Mus musculus T-complex protein 1 subunit eta (Cct7) [P80313] (entries 1 to 275 of 550)

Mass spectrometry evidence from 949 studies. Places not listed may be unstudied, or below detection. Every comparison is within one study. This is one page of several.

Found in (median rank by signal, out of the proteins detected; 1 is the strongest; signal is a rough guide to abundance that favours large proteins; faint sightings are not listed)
• NSC-34 cells: rank 49 of 6300 (1 study)
• spermatocytes: rank 58 of 7000 (1 study)
• spermatogonia: rank 56 of 5900 (2 studies)
• mini-oocytes: rank 58 of 6000 (1 study)
• B16-F10 cells: rank 66 of 7400 (1 study)
• embryo head: rank 71 of 7400 (1 study)
• cortical neurons (Mus musculus with West Nile virus): rank 60 of 4800 (1 study)
• round spermatids: rank 68 of 6100 (2 studies, 48 to 88)
• blood progenitor cells: rank 88 of 8300 (1 study)
• somites: rank 84 of 7500 (1 study)
• ML-1 cells: rank 87 of 7000 (1 study)
• anterior presomitic mesoderm: rank 95 of 7500 (1 study)
• gastruloids: rank 80 of 5000 (1 study)
• spinal cord stem cell cultures: rank 81 of 4900 (1 study)
• MH22a cells: rank 92 of 6300 (1 study)
• posterior presomitic mesoderm: rank 100 of 7400 (1 study)
• N9 microglia: rank 98 of 6300 (1 study)
• neocortex: rank 97 of 5100 (1 study)
• head: rank 100 of 5800 (1 study)
• spinal cord neural stem cells: rank 110 of 5400 (1 study)
• fetal liver HSPCs: rank 91 of 3800 (1 study)
• lens fiber cells: rank 73 of 2300 (1 study)
• B16 cells: rank 120 of 5600 (1 study)
• testis: rank 110 of 5200 (9 studies, middle half 87 to 160)
• iKras PDAC cells: rank 110 of 5100 (1 study)
• Ba/F3 cells: rank 120 of 4900 (3 studies, 68 to 120)
• CLU177 cells: rank 110 of 4100 (1 study)
• LM3 cells: rank 130 of 5800 (1 study)
• tail tendon: rank 84 of 2300 (1 study)
• LLC cells: rank 130 of 5500 (1 study)
• reticulocytes: rank 79 of 2000 (1 study)
• lymph node T cells: rank 150 of 7000 (1 study)
• retinal progenitor cells: rank 120 of 4700 (1 study)
• MutuDC cells: rank 150 of 6400 (1 study)
• embryonic cerebral cortex: rank 150 of 6200 (2 studies, 45 to 250)
• activated splenocytes: rank 130 of 5000 (1 study)
• MEF cells: rank 140 of 5100 (1 study)
• T-cell blasts: rank 130 of 4100 (1 study)
• cytotoxic T cells: rank 160 of 6600 (5 studies, 140 to 160)
• NCU10K cells: rank 120 of 3600 (1 study)
• lung adenocarcinoma cells: rank 150 of 5500 (1 study)
• bone marrow pro/pre-B cells: rank 130 of 4200 (1 study)
• pluripotent stem cells: rank 170 of 7000 (1 study)
• lens: rank 120 of 3100 (2 studies, 98 to 130)
• MPC3 cells: rank 110 of 2500 (1 study)
• Th2 cells: rank 180 of 7200 (2 studies, 130 to 230)
• skin fibroblasts: rank 160 of 5400 (1 study)
• lung fibroblasts: rank 180 of 7100 (1 study)
• embryonic stem cells: rank 150 of 4900 (26 studies, middle half 100 to 210)
• muscle satellite cells: rank 110 of 2700 (1 study)
• B cells: rank 170 of 6000 (3 studies, 38 to 290)
• activated B cells: rank 200 of 7800 (2 studies, 150 to 240)
• sperm: rank 150 of 4200 (3 studies, 93 to 180)
• granulosa cells: rank 130 of 3200 (1 study)
• full-grown oocytes: rank 130 of 3200 (2 studies, 88 to 170)
• fibroblasts: rank 190 of 6400 (2 studies, 180 to 200)
• bEnd.3 cells: rank 180 of 5300 (2 studies, 140 to 220)
• mIMCD-3 cells: rank 180 of 5100 (2 studies, 140 to 210)
• embryo: rank 180 of 5400 (2 studies, 74 to 290)
• late 2-cell embryo: rank 180 of 5200 (2 studies, 140 to 220)
• late 1-cell embryo: rank 190 of 5200 (2 studies, 140 to 240)
• Pfa1 cells: rank 170 of 4100 (1 study)
• blastocyst: rank 170 of 4200 (5 studies, 120 to 660)
• type II pneumocytes: rank 110 of 1600 (1 study)
• thymus: rank 230 of 7800 (3 studies, 140 to 460)
• kidney medullary cells: rank 170 of 4200 (1 study)
• cortical cultures (Mus musculus with Human alphaherpesvirus 1): rank 170 of 4100 (1 study)
• Neuro-2a cells: rank 200 of 5200 (4 studies, 87 to 240)
• activated T cells: rank 130 of 2300 (1 study)
• CD8+ T cells: rank 220 of 6500 (15 studies, middle half 160 to 280)
• NIH-3T3 cells: rank 180 of 4300 (9 studies, middle half 120 to 200)
• cortical neurons: rank 200 of 4900 (9 studies, middle half 150 to 290)
• preCFU-E bone marrow progenitors: rank 190 of 4400 (1 study)
• cortical cultures: rank 190 of 4200 (1 study)
• C2C12 cells: rank 220 of 6100 (2 studies, 180 to 270)
• neuroblastoma tumor: rank 260 of 8200 (2 studies, 180 to 340)
• CT26 cells: rank 130 of 2100 (1 study)
• morula: rank 150 of 2400 (4 studies, 120 to 940)
• T cells: rank 220 of 5100 (4 studies, 120 to 230)
• lymph node fibroblastic reticular cells: rank 160 of 2800 (1 study)
• RAW264.7 cells (Mus musculus with Streptococcus suis): rank 170 of 2800 (1 study)
• neural progenitor cells: rank 150 of 2400 (3 studies, 150 to 180)
• germinal vesicle oocytes: rank 190 of 3800 (2 studies, 190 to 200)
• KPK cells: rank 190 of 3700 (1 study)
• preMegE bone marrow progenitors: rank 210 of 4200 (1 study)
• ventral tegmental area: rank 180 of 3200 (1 study)
• spleen T cells: rank 180 of 3300 (1 study)
• cortical astrocytes: rank 200 of 3900 (2 studies, 130 to 260)
• 8-cell embryo: rank 140 of 1900 (4 studies, 110 to 160)
• lung tumor-derived cells: rank 140 of 1800 (1 study)
• BV-2 cells: rank 250 of 6000 (5 studies, 130 to 290)
• preosteoclasts: rank 240 of 5600 (1 study)
• tenocytes: rank 260 of 6200 (1 study)
• immortalized macrophages: rank 190 of 3400 (2 studies, 130 to 260)
• CD4+ T cells: rank 260 of 6100 (9 studies, middle half 170 to 310)
• neural stem cells: rank 200 of 3600 (4 studies, 160 to 300)
• naive CD4+ T cells: rank 200 of 3500 (4 studies, 140 to 450)
• cortical projection neurons: rank 130 of 1400 (1 study)
• MII oocytes: rank 210 of 3800 (4 studies, 140 to 260)
• cancer-associated fibroblasts: rank 250 of 5500 (1 study)
• activated CD4+ T cells: rank 230 of 4600 (2 studies, 170 to 300)
• bone marrow monocytes: rank 220 of 4100 (1 study)
• oocytes: rank 160 of 2000 (9 studies, middle half 110 to 210)
• embryonic fibroblasts: rank 240 of 4800 (26 studies, middle half 180 to 280)
• Hoxb8-FL cells: rank 180 of 2600 (1 study)
• Hoxb8 progenitor cells: rank 240 of 4800 (1 study)
• intestinal organoids: rank 240 of 4600 (3 studies, 190 to 400)
• Y1 cells: rank 210 of 3400 (1 study)
• spleen B cells: rank 280 of 5900 (2 studies, 270 to 280)
• CGR8 cells: rank 280 of 6000 (1 study)
• AML cells: rank 270 of 5600 (1 study)
• primary myoblasts: rank 260 of 5000 (2 studies)
• J774A.1 macrophages: rank 36 of 98 (1 study)
• primary neurons: rank 260 of 5000 (2 studies, 230 to 300)
• lung tumor: rank 260 of 5000 (2 studies)
• dendritic cells: rank 88 of 560 (1 study)
• spleen: rank 290 of 6100 (13 studies, middle half 240 to 370)
• 4-cell embryo: rank 160 of 1700 (4 studies, 140 to 170)
• natural killer cells: rank 260 of 4600 (2 studies, 240 to 280)
• BMA3.1A7 cells: rank 280 of 5500 (1 study)
• nucleus pulposus: rank 250 of 4300 (1 study)
• IMG microglial cells: rank 340 of 7700 (2 studies, 320 to 360)
• peritoneal mast cells: rank 270 of 4700 (1 study)
• pulmonary artery smooth muscle cells: rank 180 of 2200 (1 study)
• GT1-7 cells: rank 240 of 3700 (1 study)
• hippocampal neurons: rank 340 of 7300 (2 studies, 300 to 370)
• hematopoietic progenitor cells: rank 320 of 6600 (1 study)
• 1-cell embryo: rank 180 of 2000 (2 studies, 170 to 190)
• E0771 cells: rank 310 of 6000 (1 study)
• pancreatic cancer organoids: rank 290 of 5100 (1 study)
• induced regulatory T cells: rank 250 of 3800 (1 study)
• small cell lung cancer cells: rank 310 of 5700 (1 study)
• lineage-negative bone marrow cells: rank 260 of 4000 (1 study)
• pericytes: rank 300 of 5000 (1 study)
• inhibitory forebrain neurons: rank 260 of 3800 (1 study)
• dorsal root ganglion: rank 380 of 7900 (3 studies, 99 to 410)
• spinal cord macrophages: rank 390 of 8400 (1 study)
• 2-cell embryo: rank 190 of 1800 (2 studies, 180 to 190)
• pancreatic cancer cells: rank 370 of 7100 (1 study)
• liver endothelial cells: rank 280 of 4100 (1 study)
• peritoneal exudate cells: rank 310 of 4700 (1 study)
• TtT/GF cells: rank 200 of 2000 (1 study)
• AML12 cells: rank 290 of 4100 (3 studies, 150 to 290)
• LSK hematopoietic stem and progenitor cells: rank 180 of 1500 (1 study)
• naive CD8+ T cells: rank 310 of 4700 (2 studies, 210 to 400)
• ovary: rank 370 of 6900 (2 studies, 310 to 440)
• forebrain excitatory neurons: rank 310 of 4700 (1 study)
• osteoclasts: rank 260 of 3400 (1 study)
• hepatoma cells: rank 420 of 8600 (1 study)
• cortico-hippocampal neurons: rank 280 of 3800 (1 study)
• alveolar type 2 cells: rank 280 of 3700 (1 study)
• prefrontal cortex: rank 350 of 5600 (4 studies, 220 to 540)
• calvarial osteoblasts: rank 320 of 4800 (1 study)
• liver sinusoidal endothelial cells: rank 380 of 6500 (1 study)
• marginal zone B cells: rank 330 of 4900 (1 study)
• Th17 cells: rank 320 of 4600 (2 studies, 110 to 540)
• intestinal crypts: rank 290 of 3800 (2 studies, 220 to 360)
• splenic marginal zone B cells: rank 340 of 4900 (1 study)
• metaphase II oocytes: rank 200 of 1600 (1 study)
• pre-B cells: rank 270 of 3000 (2 studies, 140 to 400)
• distal colon: rank 380 of 6000 (1 study)
• bone marrow-derived dendritic cells (Mus musculus with Murine coronavirus): rank 250 of 2600 (1 study)
• suprachiasmatic nucleus: rank 190 of 1500 (1 study)
• Pfa1 embryonic fibroblasts: rank 220 of 1900 (1 study)
• neural retina: rank 400 of 6200 (2 studies, 200 to 590)
• mixed forebrain culture: rank 290 of 3300 (1 study)
• peripheral nerve: rank 270 of 2900 (1 study)
• hepatocellular carcinoma tumor: rank 170 of 1100 (1 study)
• reprogrammed hepatocytes: rank 310 of 3800 (1 study)
• RIL-175 cells: rank 220 of 1900 (1 study)
• γδT17 cells: rank 400 of 6100 (1 study)
• leukemia stem cells: rank 410 of 6100 (2 studies, 270 to 560)
• muscle: rank 310 of 3500 (3 studies, 290 to 600)
• cultured microglia: rank 440 of 7000 (1 study)
• Hepa 1-6 cells: rank 420 of 6100 (2 studies, 350 to 480)
• glomeruli: rank 530 of 9700 (1 study)
• bone marrow inflammatory monocytes: rank 440 of 6700 (1 study)
• oocytes and preimplantation embryos: rank 280 of 2600 (1 study)
• proximal colon: rank 420 of 5900 (1 study)
• cardiac outflow tract: rank 430 of 6200 (1 study)
• pancreatic epithelial cells: rank 400 of 5400 (1 study)
• RAW264.7 cells: rank 340 of 3800 (6 studies, 120 to 640)
• hypothalamus: rank 340 of 3900 (9 studies, middle half 300 to 570)
• immortalized bone marrow-derived macrophages: rank 370 of 4400 (5 studies, 120 to 590)
• cardiac endothelial cells: rank 260 of 2100 (1 study)
• cortical thymic epithelial cells: rank 310 of 2900 (1 study)
• brainstem: rank 410 of 5000 (2 studies, 330 to 480)
• bone marrow neutrophils: rank 360 of 3700 (4 studies, 250 to 820)
• back skin: rank 350 of 3600 (1 study)
• bone marrow-derived dendritic cells: rank 310 of 2900 (2 studies, 230 to 400)
• J774A.1 cells: rank 330 of 3200 (2 studies, 250 to 410)
• cone photoreceptors: rank 200 of 1100 (1 study)
• jejunum: rank 400 of 4500 (4 studies, 300 to 1700)
• diaphragm: rank 470 of 6100 (1 study)
• retina: rank 330 of 3000 (16 studies, middle half 220 to 370)
• cultured hippocampal neurons: rank 400 of 4400 (1 study)
• back skin dermis: rank 260 of 1900 (1 study)
• pancreatic islets: rank 460 of 5700 (6 studies, 200 to 680)
• podocytes: rank 450 of 5500 (2 studies, 330 to 580)
• forepaw: rank 370 of 3500 (1 study)
• bone marrow-derived macrophages: rank 370 of 3600 (13 studies, middle half 300 to 510)
• right atrium: rank 460 of 5500 (2 studies, 430 to 500)
• olfactory bulb: rank 380 of 3600 (3 studies, 350 to 410)
• left atrium: rank 460 of 5300 (2 studies, 400 to 510)
• blood basophils: rank 390 of 3700 (1 study)
• rod photoreceptors: rank 210 of 1100 (1 study)
• colon: rank 370 of 3300 (12 studies, middle half 340 to 420)
• bone marrow: rank 330 of 2600 (5 studies, 260 to 520)
• cecum: rank 420 of 4200 (1 study)
• medial prefrontal cortex: rank 320 of 2400 (1 study)
• Hoxb8-derived macrophages: rank 470 of 5100 (2 studies, 440 to 500)
• ear dermis: rank 290 of 2000 (1 study)
• mammary tumor cells: rank 350 of 2800 (2 studies, 120 to 570)
• muscle stem cells: rank 510 of 5900 (2 studies, 320 to 700)
• paw skin: rank 560 of 6900 (2 studies, 460 to 650)
• thalamus: rank 480 of 5200 (2 studies, 460 to 510)
• pancreas: rank 470 of 4800 (4 studies, 360 to 950)
• cerebral cortex: rank 450 of 4400 (16 studies, middle half 380 to 560)
• brain: rank 460 of 4400 (47 studies, middle half 360 to 610)
• forebrain: rank 480 of 4700 (2 studies, 370 to 590)
• colon epithelial cells: rank 490 of 4700 (5 studies, 160 to 630)
• corpus callosum: rank 510 of 5100 (2 studies, 420 to 590)
• forearm bone: rank 570 of 6400 (1 study)
• KP-1 cells: rank 430 of 3600 (1 study)
• gastric epithelial cells: rank 470 of 4400 (1 study)
• colon epithelium (Mus musculus with Citrobacter rodentium): rank 570 of 6300 (1 study)
• hippocampus: rank 470 of 4100 (48 studies, middle half 350 to 610)
• thoracic aorta: rank 660 of 7900 (1 study)
• monocytic MDSCs: rank 320 of 1900 (1 study)
• intestinal epithelial cells: rank 630 of 7300 (1 study)
• C2C12 myoblasts: rank 310 of 1700 (1 study)
• EpH4 cells: rank 320 of 1800 (1 study)
• submandibular gland: rank 470 of 3900 (1 study)
• mast cells: rank 620 of 6600 (1 study)
• lung: rank 540 of 5000 (21 studies, middle half 480 to 690)
• lung neutrophils: rank 490 of 4000 (2 studies, 460 to 510)
• sublingual gland: rank 480 of 3900 (1 study)
• splenic CD4+ T cells: rank 320 of 1700 (1 study)
• large intestine: rank 660 of 7300 (1 study)
• bone marrow stromal cells: rank 220 of 800 (1 study)
• alveolar macrophages: rank 500 of 4000 (1 study)
• striatum: rank 540 of 4700 (11 studies, middle half 390 to 580)
• calvaria: rank 540 of 4600 (1 study)
• kidney: rank 560 of 4800 (28 studies, middle half 520 to 720)
• peritoneal macrophages: rank 660 of 6800 (1 study)
• stomach: rank 710 of 7700 (3 studies, 490 to 800)
• middle cerebral artery: rank 270 of 1100 (1 study)
• microglia: rank 610 of 5600 (10 studies, middle half 530 to 1100)
• spinal cord: rank 470 of 3300 (6 studies, 330 to 570)
• colonic mucus: rank 320 of 1500 (1 study)
• glomerular endothelial cells: rank 520 of 4000 (1 study)
• 3T3-L1 adipocytes: rank 450 of 3000 (1 study)
• heart left ventricle: rank 420 of 2500 (8 studies, middle half 310 to 690)
• kidney glomerulus: rank 770 of 8800 (1 study)
• femur: rank 650 of 6200 (1 study)
• macrophages: rank 610 of 5500 (2 studies, 540 to 690)
• pelvis: rank 650 of 6100 (1 study)
• C2C12 myotubes: rank 520 of 3700 (4 studies, 330 to 620)
• frontal cortex: rank 560 of 4200 (3 studies, 400 to 720)
• hematopoietic stem cells: rank 340 of 1500 (3 studies, 170 to 390)
• liver: rank 590 of 4500 (96 studies, middle half 420 to 790)
• Paneth cells: rank 590 of 4600 (1 study)
• MIN6 cells: rank 660 of 5600 (2 studies, 170 to 1200)
• hippocampal slice culture: rank 370 of 1800 (1 study)
• skin: rank 460 of 2600 (4 studies, 280 to 740)
• splenic red pulp macrophages: rank 710 of 6400 (1 study)
• midbrain: rank 640 of 5100 (1 study)
• J774A.1 cells (Mus musculus with Mycobacterium smegmatis): rank 180 of 390 (1 study)
• intestine: rank 700 of 6000 (4 studies, 270 to 1400)
• cerebellum: rank 540 of 3500 (12 studies, middle half 460 to 590)
• kidney (Mus musculus with Mouse kidney parvovirus): rank 420 of 2100 (1 study)
• gonadal white adipocytes: rank 810 of 7600 (1 study)
• small intestine: rank 670 of 5200 (3 studies, 380 to 790)
• circle of Willis: rank 590 of 4000 (1 study)
• Paneth cells (Mus musculus with Salmonella enterica): rank 640 of 4600 (1 study)